**Amuc_1321 (Alkyl hydroperoxide reductase/ Thiol specific antioxidant/ Mal allergen) in Akkermansia muciniphila**

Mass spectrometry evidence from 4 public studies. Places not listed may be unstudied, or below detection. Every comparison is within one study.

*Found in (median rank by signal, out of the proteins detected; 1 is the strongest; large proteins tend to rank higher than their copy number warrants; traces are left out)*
• cultured cells: #42 of 950 (2 studies, 5 to 80)
• feces (Mus musculus with Bacteroides caecimuris with Akkermansia muciniphila): #590 of 3900 (1 study)

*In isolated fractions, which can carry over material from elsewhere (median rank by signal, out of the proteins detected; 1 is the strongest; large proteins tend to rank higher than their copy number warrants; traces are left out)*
• cultured cells, EV-free supernatant: #29 of 1000 (1 study)
• cultured cells, extracellular vesicles: #120 of 1200 (1 study)

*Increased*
• added Akkermansia muciniphila vs Bacteroides caecimuris alone, in control mice — feces of gnotobiotic mice colonized with Bacteroides caecimuris — 15× (n=6)
• added Akkermansia muciniphila vs Bacteroides caecimuris alone, in Hsp60-deleted mice — feces of gnotobiotic mice colonized with Bacteroides caecimuris — 7× (n=6)

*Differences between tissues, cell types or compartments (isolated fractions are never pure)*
• extracellular vesicles vs EV-free supernatant — secreted fractions of Akkermansia muciniphila culture medium — 3.7× lower (n=3)